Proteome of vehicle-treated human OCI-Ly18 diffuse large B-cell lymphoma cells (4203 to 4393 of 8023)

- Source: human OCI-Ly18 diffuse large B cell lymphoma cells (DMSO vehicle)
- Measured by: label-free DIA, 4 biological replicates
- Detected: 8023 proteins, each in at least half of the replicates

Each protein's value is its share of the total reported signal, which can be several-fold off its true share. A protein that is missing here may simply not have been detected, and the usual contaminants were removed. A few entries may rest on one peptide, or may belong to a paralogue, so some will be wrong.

4203. Nitric oxide-associated protein 1 (NOA1) [Q8NC60] [13 ppm]
4204. ADP-ribosylation factor-like protein 2 (ARL2) [P36404] [13 ppm]
4205. Glutathione S-transferase C-terminal domain-containing protein (GSTCD) [Q8NEC7] [13 ppm]
4206. Histone-lysine N-methyltransferase 2A (KMT2A) [Q03164] [13 ppm]
4207. Exportin-6 (XPO6) [Q96QU8] [13 ppm]
4208. E3 ubiquitin-protein ligase TRIM56 (TRIM56) [Q9BRZ2] [13 ppm]
4209. Dynactin subunit 6 (DCTN6) [O00399] [13 ppm]
4210. Integrator complex assembly factor BRAT1 (BRAT1) [Q6PJG6] [13 ppm]
4211. Mitofusin-1 (MFN1) [Q8IWA4] [13 ppm]
4212. Regulator of nonsense transcripts 3B (UPF3B) [Q9BZI7] [13 ppm]
4213. ELKS/Rab6-interacting/CAST family member 1 (ERC1) [Q8IUD2] [13 ppm]
4214. Lysophosphatidylserine lipase ABHD12 (ABHD12) [Q8N2K0] [13 ppm]
4215. Ligand-dependent nuclear receptor-interacting factor 1 (LRIF1) [Q5T3J3] [13 ppm]
4216. Polyphosphoinositide phosphatase (FIG4) [Q92562] [13 ppm]
4217. Endothelin-converting enzyme 1 (ECE1) [P42892] [13 ppm]
4218. Nck-associated protein 1 (NCKAP1) [Q9Y2A7] [13 ppm]
4219. Histone PARylation factor 1 (HPF1) [Q9NWY4] [13 ppm]
4220. Enoyl-[acyl-carrier-protein] reductase, mitochondrial (MECR) [Q9BV79] [13 ppm]
4221. Serine/threonine-protein phosphatase 6 regulatory ankyrin repeat subunit C (ANKRD52) [Q8NB46] [13 ppm]
4222. Ubiquitin carboxyl-terminal hydrolase 4 (USP4) [Q13107] [13 ppm]
4223. Mediator of RNA polymerase II transcription subunit 17 (MED17) [Q9NVC6] [13 ppm]
4224. Galactosylgalactosylxylosylprotein 3-beta-glucuronosyltransferase 3 (B3GAT3) [O94766] [13 ppm]
4225. Nucleoside diphosphate kinase 6 (NME6) [O75414] [13 ppm]
4226. E3 ubiquitin-protein ligase TRIM65 (TRIM65) [Q6PJ69] [13 ppm]
4227. Cytochrome c oxidase subunit 7A2, mitochondrial (COX7A2) [P14406] [13 ppm]
4228. Kelch repeat and BTB domain-containing protein 11 (KBTBD11) [O94819] [13 ppm]
4229. Calcineurin-binding protein cabin-1 (CABIN1) [Q9Y6J0] [13 ppm]
4230. Kinesin-associated protein 3 (KIFAP3) [Q92845] [13 ppm]
4231. Sperm-associated antigen 7 (SPAG7) [O75391] [13 ppm]
4232. Alpha-1,6-mannosyl-glycoprotein 2-beta-N-acetylglucosaminyltransferase (MGAT2) [Q10469] [13 ppm]
4233. Serine/threonine-protein kinase SMG1 (SMG1) [Q96Q15] [13 ppm]
4234. BAG family molecular chaperone regulator 4 (BAG4) [O95429] [13 ppm]
4235. Glycogen phosphorylase, liver form (PYGL) [P06737] [13 ppm]
4236. Lipoyl synthase, mitochondrial (LIAS) [O43766] [13 ppm]
4237. B-cell lymphoma/leukemia 10 (BCL10) [O95999] [13 ppm]
4238. Phosphatidate phosphatase LPIN1 (LPIN1) [Q14693] [13 ppm]
4239. Dedicator of cytokinesis protein 11 (DOCK11) [Q5JSL3] [13 ppm]
4240. Serine/threonine-protein kinase ATR (ATR) [Q13535] [13 ppm]
4241. AP-5 complex subunit zeta-1 (AP5Z1) [O43299] [13 ppm]
4242. Exocyst complex component 8 (EXOC8) [Q8IYI6] [13 ppm]
4243. Regulatory-associated protein of mTOR (RPTOR) [Q8N122] [13 ppm]
4244. Centromere protein C (CENPC) [Q03188] [13 ppm]
4245. Mediator of RNA polymerase II transcription subunit 27 (MED27) [Q6P2C8] [13 ppm]
4246. Microspherule protein 1 (MCRS1) [Q96EZ8] [13 ppm]
4247. Dedicator of cytokinesis protein 7 (DOCK7) [Q96N67] [13 ppm]
4248. Zinc finger protein 428 (ZNF428) [Q96B54] [13 ppm]
4249. Protein CUSTOS (CUSTOS) [Q96C57] [13 ppm]
4250. Casein kinase I isoform gamma-1 (CSNK1G1) [Q9HCP0] [13 ppm]
4251. FUN14 domain-containing protein 1 (FUNDC1) [Q8IVP5] [13 ppm]
4252. Multifunctional procollagen lysine hydroxylase and glycosyltransferase LH3 (PLOD3) [O60568] [13 ppm]
4253. Cellular retinoic acid-binding protein 1 (CRABP1) [P29762] [13 ppm]
4254. HCLS1-associated protein X-1 (HAX1) [O00165] [13 ppm]
4255. Cyclin-dependent kinase 7 (CDK7) [P50613] [13 ppm]
4256. Lysosomal protective protein (CTSA) [P10619] [13 ppm]
4257. Sterile alpha motif domain-containing protein 9 (SAMD9) [Q5K651] [13 ppm]
4258. EKC/KEOPS complex subunit TPRKB (TPRKB) [Q9Y3C4] [13 ppm]
4259. Protein transport protein Sec24B (SEC24B) [O95487] [13 ppm]
4260. Ribonucleoside-diphosphate reductase subunit M2 B (RRM2B) [Q7LG56] [13 ppm]
4261. Guanine nucleotide exchange factor VAV3 (VAV3) [Q9UKW4] [13 ppm]
4262. Gastrotropin (FABP6) [P51161] [13 ppm]
4263. WD repeat and coiled-coil-containing protein (WDCP) [Q9H6R7] [13 ppm]
4264. U6 snRNA-associated Sm-like protein LSm1 (LSM1) [O15116] [13 ppm]
4265. E3 ubiquitin-protein ligase RNF181 (RNF181) [Q9P0P0] [13 ppm]
4266. Protein canopy homolog 4 (CNPY4) [Q8N129] [13 ppm]
4267. Gasdermin-D (GSDMD) [P57764] [13 ppm]
4268. Plastin-1 (PLS1) [Q14651] [13 ppm]
4269. Rab GTPase-binding effector protein 1 (RABEP1) [Q15276] [13 ppm]
4270. Nonsense-mediated mRNA decay factor SMG8 (SMG8) [Q8ND04] [13 ppm]
4271. Phospholipid scramblase 3 (PLSCR3) [Q9NRY6] [13 ppm]
4272. TBC1 domain family member 10B (TBC1D10B) [Q4KMP7] [13 ppm]
4273. Guanine nucleotide exchange factor MSS4 (RABIF) [P47224] [13 ppm]
4274. Cytochrome c oxidase subunit 6A1, mitochondrial (COX6A1) [P12074] [13 ppm]
4275. Protein mono-ADP-ribosyltransferase PARP4 (PARP4) [Q9UKK3] [13 ppm]
4276. Polyadenylate-binding protein-interacting protein 1 (PAIP1) [Q9H074] [13 ppm]
4277. PDZ domain-containing protein GIPC1 (GIPC1) [O14908] [13 ppm]
4278. DDB1- and CUL4-associated factor 8 (DCAF8) [Q5TAQ9] [13 ppm]
4279. SLAM family member 6 (SLAMF6) [Q96DU3] [13 ppm]
4280. TBC1 domain family member 17 (TBC1D17) [Q9HA65] [13 ppm]
4281. Zinc finger and BTB domain-containing protein 11 (ZBTB11) [O95625] [13 ppm]
4282. Splicing regulatory glutamine/lysine-rich protein 1 (SREK1) [Q8WXA9] [13 ppm]
4283. Deoxyribonuclease TATDN1 (TATDN1) [Q6P1N9] [13 ppm]
4284. Endoplasmic reticulum aminopeptidase 2 (ERAP2) [Q6P179] [13 ppm]
4285. Zinc finger protein 581 (ZNF581) [Q9P0T4] [13 ppm]
4286. Adenosine 3'-phospho 5'-phosphosulfate transporter 1 (SLC35B2) [Q8TB61] [13 ppm]
4287. Membralin (TMEM259) [Q4ZIN3] [13 ppm]
4288. Transcription initiation factor TFIID subunit 5 (TAF5) [Q15542] [13 ppm]
4289. Spectrin beta chain, non-erythrocytic 2 (SPTBN2) [O15020] [13 ppm]
4290. 4'-phosphopantetheine phosphatase (PANK4) [Q9NVE7] [13 ppm]
4291. Beta-enolase (ENO3) [P13929] [13 ppm]
4292. Arf-GAP with GTPase, ANK repeat and PH domain-containing protein 2 (AGAP2) [Q99490] [12 ppm]
4293. Capping protein, Arp2/3 and myosin-I linker protein 2 (CARMIL2) [Q6F5E8] [12 ppm]
4294. Threonylcarbamoyl-AMP synthase (YRDC) [Q86U90] [12 ppm]
4295. Leukocyte antigen CD37 (CD37) [P11049] [12 ppm]
4296. Brefeldin A-inhibited guanine nucleotide-exchange protein 1 (ARFGEF1) [Q9Y6D6] [12 ppm]
4297. EPM2A-interacting protein 1 (EPM2AIP1) [Q7L775] [12 ppm]
4298. Y+L amino acid transporter 2 (SLC7A6) [Q92536] [12 ppm]
4299. Cdc42-interacting protein 4 (TRIP10) [Q15642] [12 ppm]
4300. Atypical kinase COQ8A, mitochondrial (COQ8A) [Q8NI60] [12 ppm]
4301. DNA excision repair protein ERCC-1 (ERCC1) [P07992] [12 ppm]
4302. Cyclin-dependent kinase 5 (CDK5) [Q00535] [12 ppm]
4303. ELMO domain-containing protein 2 (ELMOD2) [Q8IZ81] [12 ppm]
4304. Unconventional myosin-Id (MYO1D) [O94832] [12 ppm]
4305. Lysocardiolipin acyltransferase 1 (LCLAT1) [Q6UWP7] [12 ppm]
4306. Separin (ESPL1) [Q14674] [12 ppm]
4307. Ubiquitin carboxyl-terminal hydrolase CYLD (CYLD) [Q9NQC7] [12 ppm]
4308. Sphingosine-1-phosphate lyase 1 (SGPL1) [O95470] [12 ppm]
4309. BTB/POZ domain-containing protein 2 (BTBD2) [Q9BX70] [12 ppm]
4310. Alpha-2-macroglobulin receptor-associated protein (LRPAP1) [P30533] [12 ppm]
4311. Protein tyrosine phosphatase type IVA 1 (PTP4A1) [Q93096] [12 ppm]
4312. Aprataxin (APTX) [Q7Z2E3] [12 ppm]
4313. NAD-dependent protein deacetylase sirtuin-1 (SIRT1) [Q96EB6] [12 ppm]
4314. Protein ENL (MLLT1) [Q03111] [12 ppm]
4315. Cytosolic Fe-S cluster assembly factor NUBP2 (NUBP2) [Q9Y5Y2] [12 ppm]
4316. Probable E3 ubiquitin-protein ligase HERC1 (HERC1) [Q15751] [12 ppm]
4317. Deoxynucleotidyltransferase terminal-interacting protein 1 (DNTTIP1) [Q9H147] [12 ppm]
4318. Thioredoxin-like protein 4B (TXNL4B) [Q9NX01] [12 ppm]
4319. Exonuclease 1 (EXO1) [Q9UQ84] [12 ppm]
4320. Tumor necrosis factor receptor superfamily member 10A (TNFRSF10A) [O00220] [12 ppm]
4321. BOS complex subunit NOMO3 (NOMO3/NOMO2) [P69849] [12 ppm]
4322. Mitochondrial adenyl nucleotide antiporter SLC25A25 (SLC25A25) [Q6KCM7] [12 ppm]
4323. Helicase ARIP4 (RAD54L2) [Q9Y4B4] [12 ppm]
4324. SPATS2-like protein (SPATS2L) [Q9NUQ6] [12 ppm]
4325. DnaJ homolog subfamily B member 4 (DNAJB4) [Q9UDY4] [12 ppm]
4326. Protein LRATD2 (LRATD2) [Q96KN1] [12 ppm]
4327. Arginine/serine-rich coiled-coil protein 2 (RSRC2) [Q7L4I2] [12 ppm]
4328. Glutathione-specific gamma-glutamylcyclotransferase 2 (CHAC2) [Q8WUX2] [12 ppm]
4329. BSD domain-containing protein 1 (BSDC1) [Q9NW68] [12 ppm]
4330. Pleckstrin homology domain-containing family F member 2 (PLEKHF2) [Q9H8W4] [12 ppm]
4331. N-terminal kinase-like protein (SCYL1) [Q96KG9] [12 ppm]
4332. Ubiquitin conjugation factor E4 B (UBE4B) [O95155] [12 ppm]
4333. RNA/RNP complex-1-interacting phosphatase (DUSP11) [O75319] [12 ppm]
4334. HAUS augmin-like complex subunit 8 (HAUS8) [Q9BT25] [12 ppm]
4335. Protein fem-1 homolog A (FEM1A) [Q9BSK4] [12 ppm]
4336. TATA element modulatory factor (TMF1) [P82094] [12 ppm]
4337. Annexin A4 (ANXA4) [P09525] [12 ppm]
4338. Pantothenate kinase 2, mitochondrial (PANK2) [Q9BZ23] [12 ppm]
4339. Cell division cycle protein 20 homolog (CDC20) [Q12834] [12 ppm]
4340. Regucalcin (RGN) [Q15493] [12 ppm]
4341. Olfactory receptor 4K3 (OR4K3) [Q96R72] [12 ppm]
4342. Vacuolar protein sorting-associated protein 52 homolog (VPS52) [Q8N1B4] [12 ppm]
4343. Mannose-P-dolichol utilization defect 1 protein (MPDU1) [O75352] [12 ppm]
4344. D-2-hydroxyglutarate dehydrogenase, mitochondrial (D2HGDH) [Q8N465] [12 ppm]
4345. Breakpoint cluster region protein (BCR) [P11274] [12 ppm]
4346. Protein Hikeshi (HIKESHI) [Q53FT3] [12 ppm]
4347. Exocyst complex component 7 (EXOC7) [Q9UPT5] [12 ppm]
4348. Calmodulin-lysine N-methyltransferase (CAMKMT) [Q7Z624] [12 ppm]
4349. Histone deacetylase 5 (HDAC5) [Q9UQL6] [12 ppm]
4350. E3 SUMO-protein ligase NSE2 (NSMCE2) [Q96MF7] [12 ppm]
4351. Nuclear valosin-containing protein-like (NVL) [O15381] [12 ppm]
4352. Protein archease (ZBTB8OS) [Q8IWT0] [12 ppm]
4353. Cell death regulator Aven (AVEN) [Q9NQS1] [12 ppm]
4354. Zinc finger protein 316 (ZNF316) [A6NFI3] [12 ppm]
4355. WD repeat-containing protein 81 (WDR81) [Q562E7] [12 ppm]
4356. Nuclear prelamin A recognition factor (NARF) [Q9UHQ1] [12 ppm]
4357. Protein furry homolog-like (FRYL) [O94915] [12 ppm]
4358. RAC-alpha serine/threonine-protein kinase (AKT1) [P31749] [12 ppm]
4359. Geranylgeranyl transferase type-2 subunit alpha (RABGGTA) [Q92696] [12 ppm]
4360. Zinc finger protein 7 (ZNF7) [P17097] [12 ppm]
4361. Pleckstrin homology domain-containing family A member 3 (PLEKHA3) [Q9HB20] [12 ppm]
4362. POU domain, class 2, transcription factor 1 (POU2F1) [P14859] [12 ppm]
4363. Serine/threonine-protein phosphatase 2A 56 kDa regulatory subunit alpha isoform (PPP2R5A) [Q15172] [12 ppm]
4364. Protein MAK16 homolog (MAK16) [Q9BXY0] [12 ppm]
4365. Serine/threonine-protein phosphatase 6 regulatory ankyrin repeat subunit B (ANKRD44) [Q8N8A2] [12 ppm]
4366. Zinc finger MYM-type protein 3 (ZMYM3) [Q14202] [12 ppm]
4367. Mediator of RNA polymerase II transcription subunit 16 (MED16) [Q9Y2X0] [12 ppm]
4368. Origin recognition complex subunit 4 (ORC4) [O43929] [12 ppm]
4369. Ubiquitin carboxyl-terminal hydrolase 19 (USP19) [O94966] [12 ppm]
4370. DNA helicase MCM9 (MCM9) [Q9NXL9] [12 ppm]
4371. Endoplasmic reticulum junction formation protein lunapark (LNPK) [Q9C0E8] [12 ppm]
4372. MICOS complex subunit MIC25 (CHCHD6) [Q9BRQ6] [12 ppm]
4373. Formin-binding protein 4 (FNBP4) [Q8N3X1] [12 ppm]
4374. 12S rRNA N(4)-cytidine methyltransferase METTL15 (METTL15) [A6NJ78] [12 ppm]
4375. Ragulator complex protein LAMTOR2 (LAMTOR2) [Q9Y2Q5] [12 ppm]
4376. Ras GTPase-activating-like protein IQGAP2 (IQGAP2) [Q13576] [12 ppm]
4377. Zinc finger CCCH domain-containing protein 7B (ZC3H7B) [Q9UGR2] [12 ppm]
4378. Centromere protein M (CENPM) [Q9NSP4] [12 ppm]
4379. CCR4-NOT transcription complex subunit 8 (CNOT8) [Q9UFF9] [12 ppm]
4380. Intraflagellar transport protein 57 homolog (IFT57) [Q9NWB7] [12 ppm]
4381. Malonyl-CoA decarboxylase, mitochondrial (MLYCD) [O95822] [12 ppm]
4382. Large ribosomal subunit protein uL10m (MRPL10) [Q7Z7H8] [12 ppm]
4383. Histone-lysine N-methyltransferase SETMAR (SETMAR) [Q53H47] [12 ppm]
4384. Calcium/calmodulin-dependent protein kinase type 1D (CAMK1D) [Q8IU85] [12 ppm]
4385. Serine/threonine-protein kinase greatwall (MASTL) [Q96GX5] [12 ppm]
4386. E3 ubiquitin-protein ligase RNF31 (RNF31) [Q96EP0] [12 ppm]
4387. Protein enabled homolog (ENAH) [Q8N8S7] [12 ppm]
4388. Transmembrane emp24 domain-containing protein 1 (TMED1) [Q13445] [12 ppm]
4389. Hormone-sensitive lipase (LIPE) [Q05469] [12 ppm]
4390. Mitochondrial import inner membrane translocase subunit Tim13 (TIMM13) [Q9Y5L4] [12 ppm]
4391. Acid ceramidase (ASAH1) [Q13510] [12 ppm]
4392. Phosphatidylserine lipase ABHD16A (ABHD16A) [O95870] [12 ppm]
4393. Tubulin epsilon chain (TUBE1) [Q9UJT0] [12 ppm]